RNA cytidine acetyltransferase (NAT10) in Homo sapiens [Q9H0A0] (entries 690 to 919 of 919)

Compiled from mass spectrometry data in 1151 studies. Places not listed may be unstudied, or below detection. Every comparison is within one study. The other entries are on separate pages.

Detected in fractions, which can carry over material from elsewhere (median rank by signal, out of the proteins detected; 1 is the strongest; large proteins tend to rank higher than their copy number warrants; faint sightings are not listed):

  SK-BR-3 cells, membranes; rank 260 of 2500 (1 study)
  ARH-77 cells, cell surface; rank 280 of 2500 (1 study)
  HEK293 cells, nucleus; rank 200 of 1200 (1 study)
  RPMI 8226 cells, cell surface; rank 310 of 2900 (2 studies, 290 to 330)
  pancreatic cancer cell lines, nucleus; rank 310 of 2800 (1 study)
  SUP-B15 cells, cell surface; rank 300 of 2300 (1 study)
  REH cells, cell surface; rank 300 of 2300 (1 study)
  HEK293T cells, polyG inclusions; rank 150 of 520 (1 study)
  Jurkat cells, nucleus; rank 280 of 1900 (1 study)
  U2OS cells, nucleus; rank 360 of 3100 (1 study)
  U2OS cells, chromatin; rank 400 of 3600 (2 studies, 89 to 720)
  AMO-1 cells, cell surface; rank 370 of 3000 (2 studies, 280 to 450)
  K562 cells, lysosomes; rank 420 of 3700 (1 study)
  TOM-1 cells, cell surface; rank 330 of 2300 (1 study)
  MDA-MB-231 cells, nucleus; rank 520 of 4600 (1 study)
  SEM cells, cell surface; rank 380 of 2400 (1 study)
  L363 cells, cell surface; rank 430 of 3000 (1 study)
  HEK293F cells, nucleus; rank 580 of 5100 (1 study)
  EBV B lymphoblastoid cells, cell surface; rank 440 of 2700 (1 study)
  breast cancer bone metastatic cells, Dact1 condensates; rank 300 of 1100 (1 study)
  iPSC-derived cortical neurons, insoluble fraction; rank 560 of 3200 (1 study)
  BEAS-2B cells, nucleus; rank 610 of 3600 (1 study)
  K562 cells, lysosomal insoluble fraction; rank 660 of 3600 (1 study)
  NCI-H358 tumoroids, extracellular matrix extract; rank 550 of 2500 (1 study)
  MOLM-13 cells, mitochondria; rank 510 of 2100 (1 study)
  IMR-90 cells, insoluble fraction; rank 990 of 7300 (1 study)
  LAPC-4 cells, extracellular vesicles; rank 930 of 5600 (1 study)
  HEK293T cells, FUS droplets; rank 610 of 2400 (1 study)
  C91/PL cells, virions (Homo sapiens with Human T-lymphotropic virus 1); rank 570 of 2100 (1 study)
  HEK293 cells, nucleoplasm; rank 760 of 3700 (2 studies, 560 to 970)
  NCI-H358 cells in decellularized lung scaffold, extracellular matrix extract (Homo sapiens with Rattus norvegicus); rank 690 of 3000 (1 study)
  metastatic melanoma tissue, extracellular vesicles; rank 1100 of 6000 (1 study)
  fetal cortex cerebroids, insoluble extracellular matrix fraction; rank 700 of 2500 (1 study)
  rhabdomyosarcoma cells, membranes; rank 950 of 4500 (1 study)
  kidney organoids, extracellular matrix; rank 860 of 3500 (1 study)
  16HBE14o- cells, microvesicles; rank 890 of 3800 (1 study)
  Caco-2 cells, membranes; rank 770 of 2600 (1 study)
  MM.1S cells, cell surface; rank 810 of 2900 (1 study)
  iPSC-derived cardiac fibroblast matrix, decellularized extracellular matrix; rank 1200 of 5700 (1 study)
  glioblastoma cells, mitochondria-associated membranes; rank 1300 of 7500 (1 study)
  HCT116 cells, cytoplasm; rank 910 of 3200 (1 study)
  BLaER1 cells, chromatin; rank 1200 of 4800 (1 study)
  kidney organoids, cellular fraction; rank 1200 of 4100 (1 study)
  engineered vascular tissue, ECM-enriched extract (guanidine); rank 1700 of 7800 (1 study)
  fibroblasts, organelles; rank 1700 of 6700 (1 study)
  NGP cells, plasma membrane; rank 1600 of 5500 (1 study)
  A549 cells, early endosomes (Homo sapiens with Influenza A virus); rank 2200 of 7400 (1 study)

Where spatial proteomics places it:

  nucleus; U2OS cells, NCI-H1568 cells, NCI-H1975 cells, NCI-H2009 cells, NCI-H727 cells, Flp-In 293 cells, HEK293 cells, SGBS adipocytes, SGBS preadipocytes, iNeurons, HCT116 cells, CFBE41o- cells
  nucleolus; HEK293 cells, U2OS cells, THP-1 cells

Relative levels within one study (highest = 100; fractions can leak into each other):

  upper aerodigestive tract cancer cell lines 100, pleura cancer cell lines 91, esophagus cancer cell lines 75, stomach cancer cell lines 70, down to autonomic ganglia cancer cell lines 36
  SUM149PT cells 100, BT-20 cells 83, CAL-51 cells 81, T47D cells 80, down to MDA-MB-157 cells 57
  HCC1599 cells 100, HCC2157 cells 86, MDA-MB-468 cells 75, MDA-MB-231 cells 69, down to HCC1937 cells 44
  induced pluripotent stem cells 100, neural progenitor cells 27, cortical neurons 21
  BEL-1 cells cell surface 100, KOPN-8 cells cell surface 95, RS4;11 cells cell surface 80, BV-173 cells cell surface 78, down to EBV B lymphoblastoid cells cell surface 40
  HL-60 cells 100, ME-1 cells 81, PLB-985 cells 76, KG-1a cells 74, down to ML-2 cells 33
  KYSE-270 cells 100, SU.86.86 cells 78, TT cells 24, COR-L24 cells 15
  2102Ep cells 100, embryonic stem cells 91, foreskin fibroblasts 35
  PNT2 cells membranes 100, SK-BR-3 cells membranes 83, Caco-2 cells membranes 34
  NUGC cells 100, MKN cells 60, HFE cells 33
  induced pluripotent stem cells 100, HUVEC 22, iPSC-derived endothelial cells 21
  HCT116 cells 100, HEK293T cells 70, U2OS cells 57, RPE1 cells 35
  HepG2 cells 100, HuH-6 cells 94, HLE cells 81, HLF cells 79, down to SNU-387 cells 27
  Jurkat cells 100, BLM cells 85, K562 cells 81, NCI-H1975 cells 77, down to NCI-H2030 cells 33
  colorectal cancer cell lines culture medium 100, pancreatic cancer cell lines culture medium 94, lung cancer cell lines culture medium 72, cancer-associated fibroblasts culture medium 57
  Panc 10.05 cells 100, AsPC-1 cells 80, SW1990 cells 72, PANC-1 cells 66, down to HPAC cells 48
  K562 cells 100, HepG2 cells 84, HEK293 cells 69, RKO cells 67, down to GAMG cells 28
  HepG2 cells 100, Huh-6 cells 94, HLE cells 82, HLF cells 79, down to SNU-387 cells 27
  GIN28 cells membranes 100, astrocytes membranes 83, GIN31 cells membranes 70, GIN8 cells membranes 37
  NIH:OVCAR-3 cells 100, A2780 cells 98, ES-2 cells 81, OVSAHO cells 66, down to JHOC-5 cells 40
  fractions of neural stem cells: nucleus 100, cytosol 34, whole 32
  MCF10A cells 100, MDA-MB-231 cells 51, BT-549 cells 29
  fractions of HEK293T cells: microsomes 100, whole 47, REEP5-positive ER membrane vesicles 45
  fractions of HEK293T cells: microsomes 100, whole 57, SEC61b-positive ER membrane vesicles 46
  fractions of MDA-MB-231 cells: small extracellular vesicles 100, blebbisomes 74, large extracellular vesicles 59, motile vesicles 48

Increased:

  EBV infection (2 days) vs uninfected — primary B cells isolated from human peripheral blood and cultured — 1.7-fold (n=3)
  EBV infection (4 days) vs uninfected — primary B cells isolated from human peripheral blood and cultured — 1.7-fold (n=3)
  EBV infection (7 days) vs uninfected — primary B cells isolated from human peripheral blood and cultured — 1.4-fold (n=3)
  96 h after BCR stimulation vs before stimulation — primary chronic lymphocytic leukemia B cells from peripheral blood of patients, cultured ex vivo — 1.8-fold (n=6)
  colon tumour vs non-tumour mucosa — extracellular vesicles isolated from the interstitium of human colon tissue — 4.2-fold (n=10)
  primary colorectal cancer tumour vs normal colon tissue — formalin-fixed paraffin-embedded tissue from colorectal cancer patients — 1.9-fold (n=16)
  colorectal cancer tumor vs adjacent normal tissue — colon tissue from colorectal cancer patients — 1.9-fold (n=45)
  colorectal adenocarcinoma vs matched benign colonic mucosa — colorectal adenocarcinoma tissue of colorectal cancer patients vs colonic mucosa of colorectal cancer patients — 2.2-fold (n=15)
  invasive carcinoma vs FOXJ1-negative epithelium — laser-microdissected epithelial cells from human fallopian tube lesions and high-grade serous carcinoma — 1.9-fold (n=6)
  MLN4924 vs DMSO in complete medium — human HEK293T cells — 1.8-fold (n=4)
  HCMV infection (72 h) vs mock, in wild-type cells — human HFF-1 foreskin fibroblasts — 1.5-fold (n=4)
  iPSC 201B7 vs parental dermal fibroblasts — human induced pluripotent stem cells 201B7 vs human dermal fibroblasts HDF1388 in culture — 3.8-fold (n=3)
  hepatocellular carcinoma tumor vs adjacent non-tumor tissue — liver tissue from patients with hepatocellular carcinoma — 3.8-fold (n=124)
  lymphocyte-rich hepatocellular carcinoma vs adjacent normal tissue — formalin-fixed paraffin-embedded liver tissue from patients with hepatocellular carcinoma — 1.6-fold (n=13)
  hepatocellular carcinoma tumor vs adjacent non-tumorous liver — immune cell-depleted cell pellets (tumor, hepatocyte and stromal cells) from liver tissue of patients with hepatocellular carcinoma — 2-fold (n=29)
  lung tumor vs normal tumor-adjacent tissue — lung tissue of non-small cell lung cancer patients — 1.5-fold (n=25)
  squamous cell carcinoma vs adenocarcinoma — primary non-small cell lung tumours from patients — 1.6-fold (n=24)
  radioresistant OE33R vs parental radiosensitive OE33P — human OE33 oesophageal adenocarcinoma cells — 1.6-fold (n=4)
  fragile X syndrome vs control — neurons differentiated from human pluripotent stem cells — 1.6-fold (n=4)
  12 h after enzymatic dissociation vs undissociated monolayer — human induced pluripotent stem cell-derived retinal pigment epithelium monolayers — 1.4-fold (n=3)
  48 h after enzymatic dissociation vs undissociated monolayer — human induced pluripotent stem cell-derived retinal pigment epithelium monolayers — 1.5-fold (n=3)
  SW620 vs SW480 cells — human SW620 colorectal adenocarcinoma cells vs human SW480 colorectal adenocarcinoma cells — 1.3-fold (n=3)
  TNF plus Smac mimetic plus IDN-6556 (7 h) vs untreated — culture supernatant of human U937 cells — 2.8-fold (n=4)
  1 mM glyoxal (48 h) vs untreated — primary human umbilical vein endothelial cells (HUVEC) — 1.5-fold (n=4)

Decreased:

  22Rv1 prostate cancer cells vs benign RWPE-1 cells, both in MEM — human 22Rv1 prostate cancer cells vs human RWPE-1 benign prostate epithelial cells — 1.8-fold (n=3)
  osteogenic induction for 14 days vs growth medium (day 0), mock control cells — human ASC/TERT1 adipose-derived mesenchymal stem cells carrying an empty vector — 1.6-fold (n=3)
  24 h after induction vs uninduced, both DMSO vehicle — chromatin fraction of human BLaER1 cells — 2.1-fold (n=3)
  BT-549 triple-negative breast cancer cells vs non-tumorigenic MCF-10A cells — human BT-549 breast cancer cells vs human MCF-10A breast epithelial cells — 3.3-fold (n=9)
  TWS119 (7 µmol/L) vs DMSO — chronically stimulated human primary CD8+ T cells expanded in culture — 2-fold (n=3)
  day 43 vs day 0 of differentiation — human cerebral organoids derived from stem cells — 1.5-fold (n=4)
  day 70 vs day 0 of differentiation — human cerebral organoids derived from stem cells — 1.6-fold (n=4)
  day 120 vs day 0 of differentiation — human cerebral organoids derived from stem cells — 1.7-fold (n=4)
  cortical organoids (IDMA medium) vs undifferentiated iPSCs — 10-week cortical organoids differentiated from human induced pluripotent stem cells vs human induced pluripotent stem cells (UCLiOO017-A-1 line) — 2.6-fold (n=3)
  cortical organoids (BrainPhys medium) vs undifferentiated iPSCs — 10-week cortical organoids differentiated from human induced pluripotent stem cells vs human induced pluripotent stem cells (UCLiOO017-A-1 line) — 13-fold (n=3)
  14 days of differentiation (PBS) vs undifferentiated — human neural stem cells differentiated in culture for 14 days vs human neural stem cells in culture — 1.9-fold (n=3)
  90 days of differentiation vs undifferentiated stem cells — human neocortex-derived neuroepithelial stem cell cultures — 3.8-fold (n=3)
  polychromatophilic stage vs late basophilic stage — FACS-sorted erythroid cells from in vitro differentiation of human CD34+ hematopoietic stem and progenitor cells — 1.6-fold (n=4)
  doxycycline-induced EWSR1-FLI1 knockdown vs untreated — human EW-7 Ewing sarcoma cells with doxycycline-inducible EWSR1-FLI1 shRNA — 1.7-fold (n=3)
  dTAG ligand treatment vs untreated — human HCT116 cells with dTAG-tagged Symplekin — 1.6-fold (n=4)
  heat shock vs control — crude chromatin fraction of human HEK293 cells — 2.3-fold (n=3)
  heat shock followed by recovery vs control — crude chromatin fraction of human HEK293 cells — 2.3-fold (n=3)
  chronic heat stress 39 °C for 4 days vs 37 °C, wild type — human HEK293T cells — 1.6-fold (n=3)
  chronic heat stress 39 °C for 4 days vs 37 °C, Hsp90α knockout — human HEK293T cells — 1.8-fold (n=3)
  chronic heat stress 39 °C for 4 days vs 37 °C, Hsp90β knockout — human HEK293T cells — 1.8-fold (n=3)
  14 days on 3D PDMS scaffolds vs day 0 — CD34-positive hematopoietic stem cells from mobilized peripheral blood of healthy donors, expanded in vitro — 1.6-fold (n=4)
  day 11 vs day 7 of culture — human hematopoietic stem cells cultured ex vivo — 2.6-fold (n=4)
  day 12 of hepatogenic differentiation vs day 0 undifferentiated — human induced pluripotent stem cells undergoing hepatogenic differentiation — 4.4-fold (n=4)
  day 12 of HC3X differentiation vs day 0 undifferentiated — human induced pluripotent stem cells undergoing hepatogenic differentiation — 7.1-fold (n=4)
  ATRA (10 µM, 72 h) vs no ATRA, wild type — human HL-60 cells — 1.8-fold (n=2)
  PSTK knockout vs wild type, both treated with BSO — human HT-1080 cells — 1.6-fold (n=5)
  ionizing radiation-induced senescence vs proliferating cells — human hTERT RPE-1 retinal pigment epithelial cells — 1.8-fold (n=4)
  day 7 vs day 0 of differentiation — human imBMEP-A immortalized bone marrow erythroid progenitor cells — 8.8-fold (n=8)
  induced hepatocytes vs iPSCs, both control — induced hepatocytes differentiated from human iPSCs in culture vs human induced pluripotent stem cells — 1.8-fold (n=5)
  Ngn2-induced neurons (18 days) vs hiPSCs — human hiPSC-derived Ngn2-induced neurons vs human hiPSCs — 2.8-fold (n=2)
  differentiation time point 10 vs time point 1 — human iPSC-derived NGN2-induced glutamatergic neurons — 2.3-fold (n=2)
  day 1 vs day 0 of neuronal differentiation — H9 human embryonic stem cells differentiating into induced neurons by NGN2 induction — 2.5-fold (n=2)
  day 2 vs day 0 of neuronal differentiation — H9 human embryonic stem cells differentiating into induced neurons by NGN2 induction — 3.8-fold (n=2)
  day 4 vs day 0 of neuronal differentiation — H9 human embryonic stem cells differentiating into induced neurons by NGN2 induction — 3.9-fold (n=2)
  day 6 vs day 0 of neuronal differentiation — H9 human embryonic stem cells differentiating into induced neurons by NGN2 induction — 4.2-fold (n=2); this study has 3 more such comparisons
  9 days of differentiation vs undifferentiated iPSCs — human iPSC-derived NGN2-induced glial-free excitatory neurons (igNeurons) differentiated from iPSCs — 5.5-fold (n=3)
  day 40 neurons vs undifferentiated iPSCs — human iPSC-derived NGN2-induced glial-free excitatory neurons (igNeurons) differentiated from iPSCs — 19-fold (n=3)
  day 7 of neuronal induction vs undifferentiated iPSCs — human iPSC-derived cells carrying doxycycline-inducible NGN2, cultured feeder-free — 2.1-fold (n=3)
  day 14 of neuronal induction vs undifferentiated iPSCs — human iPSC-derived cells carrying doxycycline-inducible NGN2, cultured feeder-free — 1.9-fold (n=3)
  day 60 vs day 5 of maturation, wild type — human iPSC-derived cardiomyocytes — 2.6-fold (n=3)
  day 60 vs day 5 of maturation, cTnC D65A mutant — human iPSC-derived cardiomyocytes — 2.7-fold (n=3)
  iPSC-derived endothelial cells (day 21) vs undifferentiated iPSCs — human iPSC-derived endothelial cells vs human induced pluripotent stem cells — 4.1-fold (n=3)
  day 17 of differentiation vs day 0 — human induced pluripotent stem cells differentiated into keratinocytes in culture — 3.4-fold (n=5)
  day 7 of neuronal differentiation vs undifferentiated iPSCs — human KOLF2.1J iPSCs differentiated into neurons in culture — 1.9-fold (n=5)
  day 10 of neuronal differentiation vs undifferentiated iPSCs — human KOLF2.1J iPSCs differentiated into neurons in culture — 3.2-fold (n=5)
  day 14 of neuronal differentiation vs undifferentiated iPSCs — human KOLF2.1J iPSCs differentiated into neurons in culture — 3.6-fold (n=5)
  day 21 of neuronal differentiation vs undifferentiated iPSCs — human KOLF2.1J iPSCs differentiated into neurons in culture — 3.2-fold (n=5)
  day 28 of neuronal differentiation vs undifferentiated iPSCs — human KOLF2.1J iPSCs differentiated into neurons in culture — 4.1-fold (n=5)
  day 17 of differentiation vs day 0 iPSCs — human Ff-I01 iPSCs differentiated into hepatocyte-like cells in 2D culture — 1.5-fold (n=2)
  day 21 of differentiation vs day 0 iPSCs — human Ff-I01 iPSCs differentiated into hepatocyte-like cells in 2D culture — 1.8-fold (n=3)
  apical-out suspension culture vs Matrigel culture, both in differentiation medium for 6 days — human jejunal enteroids derived from adult stem cells — 3.3-fold (n=4)
  ATP6V1E1 knockdown vs non-targeting control — lysosomes isolated by Lyso-IP from human K562 CRISPRi cells (total lysosomal extract) — 2.5-fold (n=3)
  differentiation day 4 (96 h) vs proliferating myoblasts (day -1) — immortalized human KM155C25 skeletal muscle satellite cells — 1.4-fold (n=3)
  hepatocellular carcinoma vs intrahepatic cholangiocarcinoma on normal liver — fresh-frozen tumour tissue from patients with liver or bile duct cancers — 1.8-fold (n=6)
  10 nM R1881 vs ethanol vehicle — human LNCaP cells grown in charcoal-stripped serum medium — 1.7-fold (n=3)
  day 15 of differentiation vs day 0, wild type — human LUHMES cells differentiated towards neurons in culture — 4.1-fold (n=3)
  doxycycline-induced expanded PABPN1 (Ala16) vs vehicle — cytosolic fraction of human MB135 myoblasts with inducible PABPN1 Ala16 — 2.5-fold (n=3)
  TGF-β1 (10 days) vs untreated — human MCF10A cells — 1.5-fold (n=2)
  co-culture with neural progenitor cells vs spheroids alone — human MCF-7 breast cancer cells FACS-sorted from 3D spheroids — 1.3-fold (n=4)
  palbociclib (7 days) vs DMSO, in serum-containing medium — human MDA-MB-231 breast cancer cells — 2.6-fold (n=2)
  palbociclib (7 days) vs DMSO, serum-free medium for the last 24 h — human MDA-MB-231 breast cancer cells — 2.1-fold (n=3)
  MDA-MB-231 triple-negative breast cancer cells vs non-tumorigenic MCF-10A cells — human MDA-MB-231 breast cancer cells vs human MCF-10A breast epithelial cells — 1.9-fold (n=9)
  radioresistant vs parental (radiosensitive) — human MDA-MB-231 triple-negative breast cancer cells — 1.9-fold (n=3)
  TA shRNA knockdown vs wild type (10 days) — human MKL-1 Merkel cell carcinoma cells — 1.6-fold (n=3)
  PMA (96 h) vs untreated — human MO3.13 oligodendroglial cell line — 1.7-fold (n=3)
  day 10 vs day 1 of differentiation, with IGF1 — primary human myotubes differentiated in culture from skeletal muscle myoblasts in serum-free medium — 1.6-fold (n=4)
  neural progenitor cells vs pluripotent stem cells — neural progenitor cells differentiated from human induced pluripotent stem cells vs human induced pluripotent stem cells — 3.5-fold (n=6)
  day 21 neural stem cells vs day 0 iPSCs — 3D neural stem cell spheroids derived from human SBAD2 iPSCs by neural induction vs human SBAD2 induced pluripotent stem cells — 2.3-fold (n=5)
  MEK inhibitor (72 h) vs DMSO — human high-grade serous ovarian cancer cells — 1.5-fold (n=3)
  500 nM brequinar (7 days) vs DMSO — human PaTu-8902 pancreatic cancer cells — 1.6-fold (n=3)
  5 uM brequinar (7 days) vs DMSO — human PaTu-8902 pancreatic cancer cells — 2.3-fold (n=3)
  day 3 vs day 0 of neuronal induction, 2D culture — human ReNcell neural stem cells differentiated into neurons — 1.6-fold (n=2)
  day 8 vs day 0 of neuronal induction, 2D culture — human ReNcell neural stem cells differentiated into neurons — 2.2-fold (n=2)
  day 18 vs day 0 of neuronal induction, 2D culture — human ReNcell neural stem cells differentiated into neurons — 2-fold (n=2)
  day 3 vs day 0 of neuronal induction, 3D culture — human ReNcell neural stem cells differentiated into neurons — 1.5-fold (n=2)
  palbociclib 6 days vs 2 days — human RPE1 cells arrested in G1 with palbociclib — 1.3-fold (n=3)
  6 h recovery vs no recovery after 1.75 mM formaldehyde, wild type — DNA-cross-linked proteins purified (PxP) from human RPE1 cells — 2.5-fold (n=3)
  retinoic acid (7 days) vs vehicle — human SH-SY5Y neuroblastoma cells — 1.5-fold (n=3)
  differentiated vs undifferentiated, wild type — human SH-SY5Y neuroblastoma cells — 1.6-fold (n=3)
  oxaliplatin vs untreated, both with OGT knockdown — human SW620 colorectal cancer cells — 2.4-fold (n=3)
  temozolomide for 6 days vs untreated — human U251 glioblastoma cells under continuous temozolomide treatment — 1.7-fold (n=5)

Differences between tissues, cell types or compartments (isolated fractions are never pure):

  embryonal carcinoma cells vs foreskin fibroblasts — Homo sapiens — 3-fold higher (n=3)
  late vs early endosomes, infected without amphotericin B — Homo sapiens A549 cells — 1.6-fold lower (n=3)
  primary adipocytes vs stromal vascular fraction — Homo sapiens — 4.4-fold lower (n=7)
  immune-enriched vs tumor-enriched cellular neighborhood — archival FFPE triple-negative breast cancer tissue, laser-microdissected cellular neighborhoods — 1.6-fold lower (n=4)
  CAF secretome vs colorectal cancer cell secretome — Homo sapiens culture medium — 1.6-fold lower (n=9)
  nucleus vs cytosol, resting cells — Homo sapiens CD4+ T cells — 9.9-fold higher (n=3)
  isolated cerebral vessels vs bulk cortical tissue — cortical brain tissue of healthy adult humans — 4.5-fold higher (n=4)
  nucleus vs cytoplasm in mock-infected cells — Homo sapiens cultured cells — 460-fold higher (n=4)
  exomeres vs extracellular vesicle pellet, 2D culture — conditioned medium of human DiFi colorectal cancer cells — 7.2-fold lower (n=3)
  supermeres vs extracellular vesicle pellet, 2D culture — conditioned medium of human DiFi colorectal cancer cells — quantified only in EV pellet 2D (n=3)
  exomeres vs extracellular vesicle pellet, 3D culture — conditioned medium of human DiFi colorectal cancer cells — quantified only in EV pellet 3D (n=3)
  supermeres vs extracellular vesicle pellet, 3D culture — conditioned medium of human DiFi colorectal cancer cells — quantified only in EV pellet 3D (n=3)
  embryonic stem cells vs foreskin fibroblasts — Homo sapiens — 2.7-fold higher (n=3)
  FOXJ1-positive vs FOXJ1-negative epithelium — laser-microdissected epithelial cells from human fallopian tube lesions and high-grade serous carcinoma — 2-fold lower (n=25)
  fibroblasts vs iPSCs — Homo sapiens — 1.6-fold lower (n=3)
  foreskin fibroblasts vs H9 embryonic stem cells — Homo sapiens — 1.5-fold lower (n=3)
  foreskin fibroblasts vs HS980 embryonic stem cells — Homo sapiens — 1.6-fold lower (n=3)
  nuclear vs cytoplasmic fraction, mock-infected — Homo sapiens foreskin fibroblasts — 63-fold higher (n=3)
  HCT116 vs HCT15 cells, both with BSA vehicle — Homo sapiens — 2.3-fold higher (n=6)
  nuclear fraction vs cytoplasmic fraction — Homo sapiens HEK293F cells — 13-fold higher (n=4)
  microsomes vs cell lysate — human HEK293T cells expressing cleavable epitope-tagged REEP5 — 2-fold higher (n=3)
  microsomes vs cell lysate — human HEK293T cells expressing cleavable epitope-tagged SEC61b — 1.7-fold higher (n=3)
  HepG2 cells vs PH5CH hepatocytes — Homo sapiens — 1.6-fold higher (n=3)
  Huh-7 Lunet hepatoma cells vs HEK293 cells — Homo sapiens — 1.6-fold lower (n=4)
  HUVECs vs iPSCs — Homo sapiens — 3.8-fold lower (n=3)
  neurites vs somata, wild-type ZNF804A — Homo sapiens iPSC-derived cortical neurons — 3.3-fold lower (n=5)
  30,000 g pellet vs 10,000 g pellet — extracellular vesicles from conditioned medium of human Jurkat cells — 3.6-fold lower (n=3)
  100,000 g pellet vs 10,000 g pellet — extracellular vesicles from conditioned medium of human Jurkat cells — 2.4-fold lower (n=3)
  KURAMOCHI vs OVSAHO cells — Homo sapiens — 1.6-fold lower (n=6)
  KURAMOCHI vs NIHOVCAR3 cells — Homo sapiens — 2.4-fold lower (n=6)
  CD44-negative GLAST-negative oligodendrocyte-like cells vs CD44-positive GLAST-positive astrocyte-like cells — sorted cells of the IDH1-mutant astrocytoma-derived line LGG275 after growth factor withdrawal — 1.6-fold higher (n=3)
  low-density vs normal-density neutrophils, both from G-CSF-treated donors — Homo sapiens — 8.1-fold higher (n=6)
  MoVes vs small EVs — extracellular vesicles from human MDA-MB-231 breast cancer cells — 2-fold lower (n=3)
  nucleus vs whole cell input — human neural stem cells — 3.1-fold higher (n=4)
  nucleus vs cytosol — human neural stem cells — 2.9-fold higher (n=4)
  hSYN1::dTomato+ neurons vs SOX2::EGFP+ progenitors at day 40 — Homo sapiens — 1.5-fold lower (n=3)
  islets vs exocrine tissue, non-pregnant — Homo sapiens — 1.5-fold lower (n=6)
  PC3 vs 22RV1 cells, both vehicle controls in full medium — Homo sapiens — 3.4-fold higher (n=2)
  RS4;11 B-ALL cells vs EBV B lymphoblastoid cells — Homo sapiens cell surface — 2-fold higher (n=3)
  small extracellular vesicles vs cell lysate — human SW480 colorectal cancer cells — quantified only in SW480 lysate (n=3)
  small membrane-bound remnants vs cell lysate — human SW480 colorectal cancer cells — 9-fold lower (n=3)
  small membrane-bound remnants vs cell lysate — human SW620 colorectal cancer cells — quantified only in SW620 lysate (n=3)
  whole adipose tissue vs stromal vascular fraction — Homo sapiens — 2.4-fold lower (n=7)

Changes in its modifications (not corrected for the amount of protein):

  K195 acetylation (Q9H0A0): HDAC3 knockout with catalytically inactive HDAC3 vs wild type — human HAP1 cells — 1.6-fold higher (n=3)
  K256 acetylation (Q9H0A0): HDAC3 knockout with catalytically inactive HDAC3 vs wild type — human HAP1 cells — 1.6-fold higher (n=3)
  K262 acetylation (Q9H0A0): HDAC3 knockout with catalytically inactive HDAC3 vs wild type — human HAP1 cells — 1.5-fold higher (n=3)
  S934 phosphorylation (Q9H0A0): cisplatin for 24 h vs untreated, V5 control cells — human OVCAR5 ovarian cancer cells — quantified only in V5 untreated (n=4)
  S934 phosphorylation (Q9H0A0): vvDD-IL2 vaccinia virus infection vs mock — human PANC-1 pancreatic carcinoma cells — 1.4-fold higher (n=4)
  S957 phosphorylation (Q9H0A0): 10% serum (10 min) vs untreated — human HaCaT cells — 2.7-fold higher (n=4)
  S984 phosphorylation (Q9H0A0): Salmonella infection (30 min) vs uninfected — human HCT116 cells — 1.9-fold lower (n=3)
  S984 phosphorylation (Q9H0A0): Salmonella infection (2 h) vs uninfected — human HCT116 cells — 2.2-fold lower (n=3)